# Danio rerio slc17a6a – Vesicular glutamate transporter 2.2

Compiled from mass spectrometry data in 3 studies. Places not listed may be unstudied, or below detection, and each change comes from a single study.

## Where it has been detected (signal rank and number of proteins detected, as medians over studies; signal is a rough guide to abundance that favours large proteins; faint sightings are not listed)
• brain; no. 92 of 800 (1 study)
• telencephalon; no. 120 of 700 (1 study)
• tectum and habenula; no. 430 of 720 (1 study)
• larva; no. 2900 of 6000 (1 study)